Schizosaccharomyces pombe gpd1 Glycerol-3-phosphate dehydrogenase [NAD(+)] 1

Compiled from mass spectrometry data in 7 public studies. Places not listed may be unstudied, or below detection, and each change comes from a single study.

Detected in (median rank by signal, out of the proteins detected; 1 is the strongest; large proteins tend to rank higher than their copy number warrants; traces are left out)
cultured cells  no. 68 of 1800 (4 studies, 45 to 190)

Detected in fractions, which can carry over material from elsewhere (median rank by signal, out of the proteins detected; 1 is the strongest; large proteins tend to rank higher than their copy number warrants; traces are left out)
cultured cells, culture medium  no. 100 of 2800 (1 study)

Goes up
phosphate-free medium for 4 h vs before starvation [Schizosaccharomyces pombe whole-cell lysates]: 1.7-fold
phosphate-free medium for 8 h vs before starvation [Schizosaccharomyces pombe whole-cell lysates]: 2.4-fold
phosphate-free medium for 12 h vs before starvation [Schizosaccharomyces pombe whole-cell lysates]: 2.8-fold
phosphate-free medium for 24 h vs before starvation [Schizosaccharomyces pombe whole-cell lysates]: 2.9-fold
phosphate starvation for 12 h vs phosphate-replete medium [culture medium of Schizosaccharomyces pombe cells grown in defined synthetic medium for 12 h]: 6.5-fold (n=3)

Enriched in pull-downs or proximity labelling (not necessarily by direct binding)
Epe1-GFP pull-down vs untagged control [anti-GFP pull-downs from Schizosaccharomyces pombe cells]: 2.2-fold (n=3)